**Equus caballus MYOM1 (Isoform of A0A9L0SLX0, Myomesin 1)**

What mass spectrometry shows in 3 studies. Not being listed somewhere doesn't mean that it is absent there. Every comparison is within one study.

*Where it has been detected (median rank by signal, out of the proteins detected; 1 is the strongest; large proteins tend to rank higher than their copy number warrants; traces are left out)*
right atrium: rank 84 of 3900 (2 studies, 77 to 90)
right ventricle: rank 110 of 4600 (1 study)
left atrium: rank 110 of 3100 (3 studies, 72 to 740)
left ventricle: rank 210 of 3600 (2 studies, 170 to 250)

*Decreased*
right atrium myocardial biopsies of horses | atrial fibrillation vs control | 1.7× (n=8)